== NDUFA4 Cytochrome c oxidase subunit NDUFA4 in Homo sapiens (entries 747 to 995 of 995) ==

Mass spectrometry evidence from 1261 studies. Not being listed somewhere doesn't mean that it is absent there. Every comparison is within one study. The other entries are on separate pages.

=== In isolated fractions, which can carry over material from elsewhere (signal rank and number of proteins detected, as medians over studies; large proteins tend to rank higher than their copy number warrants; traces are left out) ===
* glioblastoma cells, mitochondria-associated membranes — #770 of 7500 (1 study)
* engineered vascular tissue, ECM-enriched extract (guanidine) — #790 of 7800 (1 study)
* glomerulus, extracellular matrix-enriched fraction — #300 of 1100 (1 study)
* SH-SY5Y cells, cell surface — #440 of 2300 (1 study)
* Huh7 cells, polysomes — #310 of 1100 (1 study)
* NLF cells, plasma membrane — #630 of 4300 (1 study)
* MCF-12F cells, mitochondria — #440 of 2100 (1 study)
* SK-BR-3 cells, membranes — #490 of 2500 (1 study)
* RT4 cells, amyloid fraction — #360 of 1300 (1 study)
* cerebral cortex, microvessels — #790 of 6100 (1 study)
* NB-EBC1 cells, plasma membrane — #730 of 5000 (1 study)
* HEK293 cells, polysome fractions 9-10 — #560 of 2900 (1 study)
* HT-1197 cells, amyloid fraction — #410 of 1500 (1 study)
* blood plasma, extracellular vesicles — #560 of 2700 (2 studies, 420 to 700)
* Caco-2 cells, membranes — #560 of 2600 (1 study)
* SK-N-AS cells, plasma membrane — #730 of 4400 (1 study)
* SH-SY5Y cells, plasma membrane — #780 of 4600 (1 study)
* liver, RIPA-soluble fraction — #560 of 2200 (1 study)
* brain, sarkosyl-insoluble fraction — #600 of 2500 (1 study)
* cerebral cortex, sarkosyl-insoluble fraction — #530 of 1800 (1 study)
* KE-37 cells, centrosomes — #680 of 3000 (1 study)
* T47D cells, mitochondria — #580 of 2100 (1 study)
* angular gyrus, sarkosyl-insoluble fraction — #1100 of 7500 (1 study)
* MOLM-13 cells, mitochondria — #590 of 2100 (1 study)
* AMO-1 cells, cell surface — #710 of 3000 (2 studies, 470 to 940)
* K562 cells, mitochondria — #760 of 3100 (1 study)
* BEAS-2B cells, cytoplasm — #860 of 3800 (1 study)
* RPMI 8226 cells, cell surface — #820 of 3400 (1 study)
* NCI-H358 tumoroids, extracellular matrix extract — #710 of 2500 (1 study)
* U2OS cells, chromatin — #850 of 3600 (2 studies, 540 to 1200)
* SHEP21N cells, membranes — #820 of 3200 (1 study)
* angular gyrus, Sarkosyl-soluble fraction — #1000 of 4000 (1 study)
* BLaER1 cells, chromatin — #1100 of 4800 (1 study)
* white matter, extracellular vesicles — #960 of 3500 (1 study)
* KBM-7 cells, chromatin — #930 of 3200 (1 study)
* PNT2 cells, membranes — #900 of 3000 (1 study)
* NBL-S cells, plasma membrane — #1100 of 4800 (1 study)
* HCT116 cells, nucleus — #1000 of 3500 (1 study)
* HEK293 cells, soluble fraction — #1100 of 4300 (1 study)
* K562 cells, lysosomes — #1100 of 3700 (1 study)
* NGP cells, plasma membrane — #1300 of 5500 (1 study)
* metastatic melanoma tissue, extracellular vesicles — #1400 of 6000 (1 study)
* foreskin fibroblasts, cytoplasm — #1400 of 5900 (1 study)
* LAPC-4 cells, extracellular vesicles — #1400 of 5600 (1 study)
* A549 cells, early endosomes (Homo sapiens with Influenza A virus) — #1900 of 7400 (1 study)
* fibroblasts, organelles — #1900 of 6700 (1 study)
* A549 cells, late endosomes (Homo sapiens with Influenza A virus) — #2000 of 7200 (1 study)

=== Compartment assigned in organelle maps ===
* mitochondrion — U2OS cells, NCI-H1568 cells, NCI-H1975 cells, NCI-H2009 cells, NCI-H727 cells, Flp-In 293 cells, MRC-5 cells, fibroblasts, HFFF2 cells, HEK293 cells, SGBS adipocytes, THP-1 cells, iNeurons, iPSC-CMs, A549 cells

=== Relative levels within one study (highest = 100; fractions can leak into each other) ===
* T47D cells 100, HCC1419 cells 99, MCF7 cells 76, CAL-51 cells 65, down to SUM149PT cells 30
* induced pluripotent stem cells 100, cortical neurons 40, neural progenitor cells 34
* hepatocytes 100, Kupffer cells 32, liver sinusoidal endothelial cells 15, hepatic stellate cells 6
* RKO cells 100, HT-29 cells 61, induced pluripotent stem cells 53
* RS4;11 cells cell surface 100, EBV B lymphoblastoid cells cell surface 84, KOPN-8 cells cell surface 54, REH cells cell surface 42, down to SEM cells cell surface 16
* EOL-1 cells 100, MM1 cells 88, ME-1 cells 87, MOLM-13 cells 80, down to Mono-Mac-6 cells 28
* COG-LL-402h cells 100, CCRF-HSB-2 cells 85, TALL-104 cells 82, MHH-CALL-4 cells 81, down to NALL-1 cells 36
* TT cells 100, KYSE-270 cells 82, SU.86.86 cells 63, COR-L24 cells 42
* foreskin fibroblasts 100, 2102Ep cells 45, embryonic stem cells 36
* CAL-33 cells 100, Jurkat cells 69, HEK293T cells 68, SK-N-AS cells 46
* HepG2 cells 100, PLC/PRF/5 cells 85, HuH-6 cells 77, SNU-182 cells 64, down to HLF cells 29
* MCF7 cells 100, BLM cells 64, SK-MEL-2 cells 45, SK-MEL-147 cells 44, down to NCI-H2030 cells 7
* AsPC-1 cells 100, HPAC cells 72, SW1990 cells 68, MIA PaCa-2 cells 65, down to Panc 10.05 cells 22
* HepG2 cells 100, PLC/PRF/5 cells 85, Huh-6 cells 76, SNU-182 cells 64, down to HLF cells 29
* A2780 cells 100, JHOC-5 cells 99, KURAMOCHI cells 85, IGROV1 cells 65, down to CaOV3 cells 37
* MCF10A cells 100, BT-549 cells 78, MDA-MB-231 cells 37
* fractions of MDA-MB-231 cells: blebbisomes 100, motile vesicles 87, large extracellular vesicles 19, small extracellular vesicles 1

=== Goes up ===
* human 1BR3-hTERT immortalized fibroblasts; 6 Gy irradiation (48 h) vs untreated, in PBRM1 knockout cells: 1.6-fold (n=2)
* human A375 melanoma cells; CR-1-31-B (10 nM, 36 h) vs DMSO: 1.5-fold (n=4)
* extracellular vesicles isolated from human amniotic fluid; term vs second trimester gestation: 3-fold (n=6)
* human ASC/TERT1 adipose-derived mesenchymal stem cells carrying an empty vector; osteogenic induction for 14 days vs growth medium (day 0), mock control cells: 1.5-fold (n=3)
* human ASC/TERT1 adipose-derived mesenchymal stem cells carrying a control shRNA vector; osteogenic induction for 14 days vs growth medium (day 0), control shRNA cells: 3.4-fold (n=3)
* human bone marrow-derived mesenchymal stromal cells expanded in culture; adipogenic differentiation (14 days) vs undifferentiated: 2.6-fold (n=5)
* surgically resected breast tissue from patients with triple-negative breast cancer; triple-negative breast tumor vs matched adjacent non-tumor tissue: 1.5-fold (n=9)
* human BT474 breast cancer cells; 20 µM E2 vs untreated: 2.4-fold (n=4)
* human pluripotent stem cell-derived cardiac organoids; directed maturation protocol vs serum-free protocol: 1.6-fold (n=4)
* 10-week cortical organoids differentiated from human induced pluripotent stem cells vs human induced pluripotent stem cells (UCLiOO017-A-1 line); cortical organoids (BrainPhys medium) vs undifferentiated iPSCs: 1.8-fold (n=3)
* normal human dermal fibroblasts cultured in vitro; conversion into adipocyte-like cells vs non-converted fibroblasts: 2.8-fold (n=6)
* human neocortex-derived neuroepithelial stem cell cultures; 120 days of differentiation vs undifferentiated stem cells: 3.1-fold (n=2)
* adipocytes differentiated in culture from stromal vascular fraction cells of human subcutaneous adipose tissue; rosiglitazone vs solvent control: 3.9-fold (n=7)
* embryoid bodies differentiated from human hi12 iPSCs vs human hi12 induced pluripotent stem cells; embryoid bodies vs iPSCs: 1.4-fold (n=3)
* microdissected parenchymal regions of pancreas from pancreatic ductal adenocarcinoma patients; neoplastic parenchyma vs histologically healthy acinar parenchyma: 1.8-fold (n=9)
* human GSC456 glioblastoma stem cells; YRDC knockdown vs control knockdown, both in high threonine medium: 1.5-fold (n=4)
* human HAP1 TAP2 knockout cells; IFNγ vs untreated, in TAP2 knockout cells: 1.9-fold (n=3)
* human HCC827 lung adenocarcinoma cells; gefitinib-resistant HCC827/GR vs parental HCC827: 1.6-fold (n=3)
* human HCT116 colorectal cancer cells; BRG1 knockout after 8 months vs early time point: 1.3-fold (n=2)
* human HEK293 cells; AOX expression in COX6B1 knockout vs COX6B1 knockout: 3.2-fold (n=3)
* human HEK293T cells; MG132 vs DMSO in cysteine-free medium: 2.6-fold (n=4)
* human Hep3B hepatoma cells with endogenous PNPLA3 (HiBiT-tagged); PNPLA3-I148M vs wild-type PNPLA3: 1.5-fold (n=8)
* human HMC3 microglial cells; Torin2 (24 h) vs DMSO: 2-fold (n=3)
* human Huh7 hepatoma cells; MERS-CoV infection (24 h) vs mock: 1.3-fold (n=3)
* human Huh7 hepatoma cells; SARS-CoV infection (24 h) vs mock: 1.4-fold (n=3)
* human Huh7 hepatoma cells; SARS-CoV infection (48 h) vs mock: 1.4-fold (n=3)
* human Huh7 cells; 10 µM DUBTAC A1 (48 h) vs DMSO: 1.6-fold (n=3)
* human IMR-32 neuroblastoma cells stably transduced with shRNA lentivirus; PHLDA1 silencing vs control shRNA: 1.8-fold (n=5)
* human IMR90 lung fibroblasts; replicative senescent vs proliferative cells: 1.6-fold (n=4)
* H9 human embryonic stem cells differentiating into induced neurons by NGN2 induction; day 6 vs day 0 of neuronal differentiation: 1.4-fold (n=2)
* H9 human embryonic stem cells differentiating into induced neurons by NGN2 induction; day 8 vs day 0 of neuronal differentiation: 1.5-fold (n=2)
* H9 human embryonic stem cells differentiating into induced neurons by NGN2 induction; day 10 vs day 0 of neuronal differentiation: 1.6-fold (n=2)
* H9 human embryonic stem cells differentiating into induced neurons by NGN2 induction; day 12 vs day 0 of neuronal differentiation: 1.7-fold (n=2)
* human iPSC-derived NGN2-induced glial-free excitatory neurons (igNeurons) differentiated from iPSCs; day 40 neurons vs undifferentiated iPSCs: 1.9-fold (n=3)
* human iPSC-derived cardiomyocytes; day 60 vs day 5 of maturation, wild type: 4.1-fold (n=3)
* human iPSC-derived cardiomyocytes; day 60 vs day 5 of maturation, cTnC D65A mutant: 2.3-fold (n=3)
* human NGN3-inducible iPSC-derived neurons (NGN3m line) differentiated in culture; day 5 vs day 0 of doxycycline-induced NGN3 differentiation: 1.5-fold (n=3)
* human NGN3-inducible iPSC-derived neurons (NGN3m line) differentiated in culture; day 5 vs day 3 of doxycycline-induced NGN3 differentiation: 1.6-fold (n=3)
* human iPSC-derived (KOLF2.1J) neurons differentiated for 21 days; H1N1 (MOI 5, 48 h) vs mock infection: 1.6-fold (n=3)
* human Ff-I01 iPSCs differentiated into hepatocyte-like cells in 2D culture; day 13 of differentiation vs day 0 iPSCs: 1.4-fold (n=3)
* human Ff-I01 iPSCs differentiated into hepatocyte-like cells in 2D culture; day 17 of differentiation vs day 0 iPSCs: 2.3-fold (n=2)
* human Ff-I01 iPSCs differentiated into hepatocyte-like cells in 2D culture; day 21 of differentiation vs day 0 iPSCs: 2-fold (n=3)
* human jejunal enteroids derived from adult stem cells; basal-out suspension culture vs Matrigel culture, both in differentiation medium for 6 days: 1.7-fold (n=4)
* human jejunal enteroids derived from adult stem cells; apical-out suspension culture vs Matrigel culture, both in differentiation medium for 6 days: 1.8-fold (n=4)
* human K562 leukemia cells; CDS2 knockout vs control sgRNA: 2.5-fold (n=4)
* fresh-frozen tumour tissue from patients with liver or bile duct cancers; hepatocellular carcinoma vs intrahepatic cholangiocarcinoma on normal liver: 2-fold (n=6)
* human LNCaP prostate cancer cells vs human RWPE-1 benign prostate epithelial cells; LNCaP prostate cancer cells vs benign RWPE-1 cells, both in MEM: 1.5-fold (n=3)
* human macrophages cultured on type I collagen; M2a vs M1 polarization, both in 2D culture: 15-fold (n=2)
* human MCF7 breast cancer cells; STARD7 shRNA knockdown vs control shRNA: 1.5-fold (n=3)
* human MDA-MB-231 breast cancer cells; palbociclib (7 days) vs DMSO, in serum-containing medium: 1.6-fold (n=2)
* human MDA-MB-231 breast cancer cells; palbociclib (7 days) vs DMSO, serum-free medium for the last 24 h: 1.7-fold (n=3)
* WHO grade I meningioma tumour tissue from patients; formalin-fixed paraffin-embedded vs fresh frozen preservation: 1.6-fold (n=8)
* human MIA PaCa-2 pancreatic cancer cells; hydroxychloroquine vs water control: quantified only in HCQ (n=3)
* mitochondria isolated from COX4I1-knockout human MOLM-13 leukemia cells; wild-type COX4I1 cDNA vs empty vector: 4.4-fold (n=3)
* surface proteins of human monocyte-derived macrophages differentiated in culture from CD14+ blood monocytes; interleukin-4 (M2a polarisation) vs M-CSF-only control: 1.9-fold (n=2)
* human PaTu-8988T pancreatic cancer cells; 5 uM brequinar (24 h) vs DMSO: 1.5-fold (n=3)
* in vitro differentiated human SGBS adipocytes; 10 µM TBBPS vs DMSO (8 days): 1.6-fold (n=4)
* human SH-SY5Y neuroblastoma cells; retinoic acid in 10% FBS for 6 days vs undifferentiated: 4.2-fold (n=3)
* human SH-SY5Y neuroblastoma cells; retinoic acid then retinoic acid plus TPA in 10% FBS for 6 days vs undifferentiated: 3.4-fold (n=3)
* human SH-SY5Y neuroblastoma cells; retinoic acid in 3% FBS for 6 days vs undifferentiated: 3.6-fold (n=3)
* human SH-SY5Y neuroblastoma cells; retinoic acid then retinoic acid plus TPA in 3% FBS for 6 days vs undifferentiated: 2.8-fold (n=3)
* vastus lateralis skeletal muscle of adult men; long-term endurance training vs untrained, in men: 1.4-fold (n=9)
* full-thickness skin biopsies from leg wounds of healthy older adults; 2 days after wounding vs 1 day after wounding: 1.4-fold (n=14)
* human THP-1 cells; Semliki Forest virus infection vs mock: 1.6-fold (n=4)
* human naive pluripotent stem cells differentiated in 2D culture toward trophectoderm; 2% DMSO vs N2B27 medium without DMSO: 1.5-fold
* human UM-Chor1 chordoma cells expressing Cas9; TBXT-inhibiting DARPin D4 vs control DARPin E3_5, both with non-targeting sgRNA: 1.9-fold (n=3)
* human WaGa Merkel cell carcinoma cells; TA shRNA knockdown vs no knockdown, both with doxycycline for 9 days: 1.9-fold (n=3)

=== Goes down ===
* human A375 melanoma cells; TYW2 knockout vs wild type: 1.6-fold (n=6)
* human A375 melanoma cells; riboflavin-deficient vs 1 µM riboflavin medium, 144 h: 1.6-fold (n=5)
* human A549 lung adenocarcinoma cells; bleomycin (60 ug/mL, 72 h) vs DMSO control: 3.7-fold (n=5)
* human A549-ACE2 cells; SARS-CoV-2 infection (24 h) vs uninfected: 1.3-fold (n=2)
* human A673 Ewing sarcoma cells with doxycycline-inducible EWSR1-FLI1 shRNA; doxycycline-induced EWSR1-FLI1 knockdown vs untreated: 1.7-fold (n=3)
* human acute myeloid leukaemia cells; TGS1 knockdown vs control shRNA: 1.7-fold (n=3)
* primary B cells isolated from human peripheral blood and cultured; EBV infection (4 days) vs uninfected: 1.3-fold (n=3)
* primary B cells isolated from human peripheral blood and cultured; EBV infection (28 days) vs uninfected: 1.5-fold (n=3)
* brain organoids derived from human induced pluripotent stem cells; prototypic OROV BeAn infection vs mock: 1.5-fold (n=3)
* primary normal human bronchial epithelial cells (NHBE) grown in culture; SARS-CoV-2 infection vs mock, both vehicle-treated: 6.6-fold (n=6)
* human BT-12 atypical teratoid/rhabdoid tumor cells; KIF3A knockdown vs control siRNA: 1.7-fold (n=4)
* human C3A hepatocellular carcinoma cells; 3D culture vs 2D culture: 1.8-fold (n=3)
* human Calu-3 cells; SARS-CoV-2 infection (24 h) vs mock: 1.3-fold (n=3)
* cultured human cancer cells; IMT1 (48 h) vs untreated: 1.5-fold (n=5)
* cultured human cancer cells; IMT1 (96 h) vs untreated: 2.2-fold (n=5)
* human cerebral organoids derived from stem cells; day 25 vs day 0 of differentiation: 1.4-fold (n=4)
* human cerebral organoids derived from stem cells; day 43 vs day 0 of differentiation: 1.8-fold (n=4)
* human cerebral organoids derived from stem cells; day 70 vs day 0 of differentiation: 2-fold (n=4)
* human cerebral organoids derived from stem cells; day 120 vs day 0 of differentiation: 2.3-fold (n=4)
* choroid plexus organoids grown from a human stem cell line; 1% O2 for 24 h then 24 h normoxia vs healthy normoxia: 1.8-fold (n=9)
* differentiated epithelial cells of human colon organoids grown in vitro vs stem cells of human colon organoids grown in vitro; differentiated cells vs stem cells: 5.3-fold (n=3)
* primary human coronary artery endothelial cells cultured for 7 days; 1% O2 vs 20% O2 for 7 days: 2-fold (n=5)
* human CRL-1620 brain cancer cells; Plasmax vs DMEM culture medium: 1.7-fold (n=3)
* mitochondria isolated from cultured human cells; STOML2 knockout vs wild type: 1.6-fold (n=3)
* human cultured cells; cysteine vs untreated: 8.5-fold (n=3)
* human DU145 prostate cancer cells; GC7 vs untreated: 1.7-fold (n=3)
* human EA.hy926 endothelial cells; 60 μM NaHS (24 h) vs vehicle: 2.9-fold (n=3)
* laser-microdissected epithelial cells from human fallopian tube lesions and high-grade serous carcinoma; invasive carcinoma vs FOXJ1-negative epithelium: 2.3-fold (n=6)
* human HAP1 cells; USP18 knockout vs wild type, both treated with IFN: 2-fold (n=3)
* human HAP1 wild-type cells; IFNγ vs untreated: 1.5-fold (n=3)
* human HEK293 cells; MRPS27 knockout vs wild type: quantified only in wild-type (n=4)
* human HEK293 cells; MRPS31 knockout vs wild type: quantified only in wild-type (n=4)
* mitochondria isolated from human HEK293 cells; GTPBP8 knockout vs wild type: 5.7-fold (n=3)
* human HEK293 cells; MFN2 knockout vs wild type: 1.6-fold (n=5)
* human HEK293 cells; COX6B1 knockout vs wild type: 46-fold (n=3)
* human HEK293 cells; ATP5F1B knockout vs wild type: 7.9-fold (n=3)
* human HEK293 cells; SDHA knockout vs control: 4.6-fold (n=3)
* human HEK293T cells; 10-fold excess cysteine vs complete medium (24 h): 6.9-fold (n=4)
* human HepG2 cells; PRMT6 knockout vs none, both in JMJD5 knockout cells: 1.8-fold (n=3)
* human HepG2 cells; simvastatin (25 µM, 48 h) vs vehicle control: 2.9-fold (n=3, technical repeats)
* human HT-1080 fibrosarcoma cells; elesclomol with CuCl2 vs vehicle (DMSO): 1.4-fold (n=3)
* polysomes isolated from human Huh7 cells; poliovirus (4 h) vs mock: 1.8-fold (n=3)
* human Huh7.5 hepatoma cells transduced with lentivirus; Zika virus infection vs mock, in empty-vector control cells: 2-fold (n=4)
* proliferative early-passage human IMR90 lung fibroblasts; serum starvation (0.01% FBS, 1 day) vs complete medium: 2.2-fold (n=3)
* human iPSC-derived NGN2-induced glutamatergic neurons; differentiation time point 10 vs time point 1: 3.5-fold (n=2)
* human H9 embryonic stem cell-derived induced neurons at day 20 of differentiation; ATG12 knockout vs wild type: 1.3-fold (n=4)
* macrophages differentiated from human induced pluripotent stem cells; IFNγ plus LPS (48 h) vs untreated: quantified only in M0 untreated (n=3)
* macrophages differentiated from human induced pluripotent stem cells; IFNγ plus LPS vs IL-4 (48 h): quantified only in M2 IL-4 (n=3)
* human iPSC-derived macrophages (KOLF2 line) differentiated in culture; LPS (24 h) vs unstimulated: 6.2-fold (n=3)
* human JeKo-1 mantle cell lymphoma cells with CRISPR activation; RNF19B activation vs non-targeting control, both after CTL019 CAR-T cells: 1.8-fold (n=3)
* human K029A melanoma cells; pitavastatin plus GGPP vs pitavastatin alone, in BRAF-inhibitor resistant cells: 1.5-fold (n=3)
* human K562 cells stably transduced with a lentiviral vector; LIN28A overexpression vs empty vector: 1.4-fold (n=3)
* human K562 cells; 10-fold excess cysteine vs complete medium (24 h): 5.7-fold (n=4)
* adjacent non-tumour kidney tissue from patients with chromophobe renal cell carcinoma; chromophobe renal cell carcinoma tumour vs adjacent healthy kidney tissue: 1.8-fold (n=10)
* formalin-fixed paraffin-embedded kidney explant tissue from humans; diabetic kidney disease vs non-diseased kidney: 1.7-fold (n=5)
* iPSC-derived kidney organoids at day 20 of differentiation; hypoxia (1% O2, 48 h) vs normoxia at day 20: 2.4-fold (n=4)
* kidney organoids differentiated from human induced pluripotent stem cells; day 34 vs day 22 of differentiation: 1.5-fold (n=3)
* liver tissue from patients with hepatocellular carcinoma; hepatocellular carcinoma tumor vs adjacent non-tumor tissue: 2.1-fold (n=124)
* formalin-fixed paraffin-embedded liver tissue from patients with hepatocellular carcinoma; lymphocyte-rich hepatocellular carcinoma vs adjacent normal tissue: 1.7-fold (n=13)
* RIPA-soluble protein fraction of human liver tissue; severe alcohol-related hepatitis vs healthy liver: 2.2-fold (n=11)
* membrane proteins from human lung adenocarcinoma cell lines; CL1-5 cell line vs CL1-0 cell line: 3.7-fold (n=3)
* human MDA-MB-231 breast cancer cells; CD44 siRNA knockdown vs control: 2.2-fold (n=3)
* human MDA-MB-231 triple-negative breast cancer cells; TR-57 (150 nM, 48 h) vs DMSO vehicle: 3-fold (n=11)
* human MDA-MB-231 breast cancer cells vs human MCF-10A breast epithelial cells; MDA-MB-231 triple-negative breast cancer cells vs non-tumorigenic MCF-10A cells: 2.7-fold (n=9)
* human MHH-ES-1 Ewing sarcoma cells with doxycycline-inducible EWSR1-FLI1 shRNA; doxycycline-induced EWSR1-FLI1 knockdown vs untreated: 2.2-fold (n=3)
* mitochondria isolated from human MOLM-13 Cas9-expressing leukemia cells; COX4I1 sgRNA vs control sgRNA: 4.8-fold (n=3)
* in vitro polarized macrophages derived from blood monocytes of healthy donors; M1 polarization (LPS + IFN-gamma) vs M2 polarization (IL-4 + IL-13): 5.1-fold (n=3)
* human iPSC-derived patterned motor neurons; differentiation time point 10 vs time point 1: 3.8-fold (n=2)
* primary human myotubes differentiated in culture from skeletal muscle myoblasts in serum-free medium; IGF1 supplementation vs none, day 5 of differentiation: 1.7-fold (n=4)
* primary human myotubes differentiated in culture from skeletal muscle myoblasts in serum-free medium; IGF1 supplementation vs none, day 7 of differentiation: 1.5-fold (n=4)
* neural progenitor cells differentiated from human induced pluripotent stem cells vs human induced pluripotent stem cells; neural progenitor cells vs pluripotent stem cells: 2.9-fold (n=6)
* 3D neural stem cell spheroids derived from human SBAD2 iPSCs by neural induction vs human SBAD2 induced pluripotent stem cells; day 21 neural stem cells vs day 0 iPSCs: 2.4-fold (n=5)
* human OCI-AML3 acute myeloid leukemia cells with doxycycline-induced sgRNA expression; ALAS1 sgRNA vs scrambled sgRNA, 6 days after doxycycline: 2-fold (n=4)
* formalin-fixed paraffin-embedded pancreas tissue from people; pancreatoblastoma vs normal: 1.9-fold (n=9)
* formalin-fixed paraffin-embedded pancreas tissue from people; pancreatic ductal adenocarcinoma vs normal: 3.2-fold (n=9)
* human RD-ES Ewing sarcoma cells with doxycycline-inducible EWSR1-FLI1 shRNA; doxycycline-induced EWSR1-FLI1 knockdown vs untreated: 1.8-fold (n=3)
* human ReNcell neural stem cells differentiated into neurons; day 18 vs day 0 of neuronal induction, 2D culture: 1.3-fold (n=2)
* human ReNcell neural stem cells differentiated into neurons; day 18 vs day 0 of neuronal induction, 3D culture: 1.9-fold (n=2)
* sonicate fluid from arthroplasty components removed at revision surgery from people; periprosthetic joint infection vs non-infectious arthroplasty failure: 1.8-fold (n=24)
* human SUM159 breast cancer cells; MZ1-resistant vs parental: 1.8-fold (n=4)
* in vitro stimulated primary human T cells; chronic vs acute stimulation at day 8: 2.6-fold (n=3)
* intact dorsal forebrain-enriched telencephalic organoids grown from human H9 embryonic stem cells; day 60 vs day 40: 1.6-fold (n=3)
* undifferentiated human THP-1 monocytic cells; 20 nm ammonium gold nanoparticles (15 µg/mL, 24 h) vs untreated: 2.2-fold (n=3)
* human THP-1 macrophages; OPE mixture 1:20,000 vs vehicle: 1.8-fold (n=3)
* human U1 promonocytic cells latently infected with HIV-1; DON plus prostratin vs untreated: 1.4-fold (n=3)
* human U251 glioblastoma cells under continuous temozolomide treatment; temozolomide for 21 days vs untreated: 1.8-fold (n=5)
* human WERI-RB1 retinoblastoma cells; etoposide-resistant WERI-ETOR vs parental WERI-RB1: 1.6-fold (n=5)

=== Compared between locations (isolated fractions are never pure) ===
* Homo sapiens; embryonal carcinoma cells vs foreskin fibroblasts: 2.1-fold lower (n=3)
* extracellular vesicles isolated by density gradient from postmortem brain tissue of individuals with Alzheimer's disease; density fraction 4 (endo-lysosomal-enriched EVs) vs fraction 1 (plasma membrane-enriched EVs): 2.1-fold higher (n=8)
* extracellular vesicles isolated by density gradient from postmortem brain tissue of individuals with Alzheimer's disease; density fraction 7 (mitochondria-enriched EVs) vs fraction 4 (endo-lysosomal-enriched EVs): 6.5-fold higher (n=8)
* extracellular vesicles isolated by density gradient from postmortem brain tissue of individuals with Alzheimer's disease; density fraction 8 vs fraction 1: 22-fold higher (n=5)
* Homo sapiens CD4+ T cells; membrane/organelle fraction vs cytosol, resting cells: 5.7-fold higher (n=3)
* Homo sapiens; CD8+ T cells vs B cells: 2-fold lower (n=4)
* cortical brain tissue of healthy adult humans; isolated cerebral vessels vs bulk cortical tissue: 2.6-fold lower (n=4)
* Homo sapiens; embryonic stem cells vs foreskin fibroblasts: 2.8-fold lower (n=3)
* Homo sapiens; fibroblasts vs iPSCs: 1.7-fold higher (n=3)
* Homo sapiens foreskin fibroblasts; nuclear vs cytoplasmic fraction, mock-infected: 1.5-fold lower (n=3)
* Homo sapiens; HCT116 vs HCT15 cells, both with BSA vehicle: 1.6-fold higher (n=6)
* Homo sapiens HEK293F cells; nuclear fraction vs cytoplasmic fraction: 2.1-fold higher (n=4)
* human HEK293T cells expressing cleavable epitope-tagged REEP5; microsomes vs cell lysate: 1.7-fold lower (n=3)
* human HEK293T cells expressing cleavable epitope-tagged SEC61b; microsomes vs cell lysate: 1.9-fold lower (n=3)
* Homo sapiens; hepatic stellate cells vs hepatocytes: 15-fold lower (n=3)
* Homo sapiens; HepG2 cells vs PH5CH hepatocytes: 1.9-fold higher (n=3)
* Homo sapiens; HLE cells vs PH5CH hepatocytes: 1.6-fold lower (n=3)
* Homo sapiens; KURAMOCHI vs CAOV3 cells: 2.3-fold higher (n=6)
* Homo sapiens; liver sinusoidal endothelial cells vs hepatocytes: 6.7-fold lower (n=3)
* Homo sapiens; MCF-7 vs HEK293 cells: 2-fold higher (n=3)
* extracellular vesicles from human MDA-MB-231 breast cancer cells; MoVes vs small EVs: 120-fold higher (n=3)
* Homo sapiens; monocytes vs CD8+ T cells: 1.9-fold higher (n=4)
* Homo sapiens; islets vs exocrine tissue, non-pregnant: 1.9-fold lower (n=6)
* Homo sapiens; PC3 vs 22RV1 cells, both vehicle controls in full medium: 4.9-fold lower (n=2)
* Homo sapiens; RKO cells vs iPSCs: 1.9-fold higher (n=3)
* Homo sapiens; skull vs pelvis: 1.9-fold higher (n=15)
* Homo sapiens; subacromial bursa vs supraspinatus tendon: 2.3-fold higher (n=7)
* Homo sapiens; type 2 vs type 1 fibres, before training: 4.4-fold lower (n=4)
* laser-microdissected formalin-fixed post-mortem human brain tissue; white matter vs cortex in control brain: 3.9-fold lower (n=3)

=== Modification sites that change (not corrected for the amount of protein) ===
* K73 ubiquitylation (GlyGly on lysine) (O00483): left atrial appendage tissue of patients undergoing cardiac valve surgery; atrial fibrillation vs sinus rhythm: 1.8-fold lower (n=3)